**TMEM218 – Transmembrane protein 218, Homo sapiens**

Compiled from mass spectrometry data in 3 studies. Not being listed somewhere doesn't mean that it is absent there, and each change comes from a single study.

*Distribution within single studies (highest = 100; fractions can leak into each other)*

  fractions of MDA-MB-231 cells: large extracellular vesicles 100, motile vesicles 91, blebbisomes 47, small extracellular vesicles 24

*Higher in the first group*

  10 µM TBBPS vs DMSO (8 days) — in vitro differentiated human SGBS adipocytes — 2× (n=4)

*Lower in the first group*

  IFN-γ (48 h) vs no IFN-γ, both with PTP4A1 siRNA — human NCI-H1944 lung adenocarcinoma cells — 1.4× (n=3)
  10 µM TCBPA vs DMSO (8 days) — in vitro differentiated human SGBS adipocytes — 1.7× (n=4)

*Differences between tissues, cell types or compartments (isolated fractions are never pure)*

  MoVes vs small EVs — extracellular vesicles from human MDA-MB-231 breast cancer cells — 3.9× higher (n=3)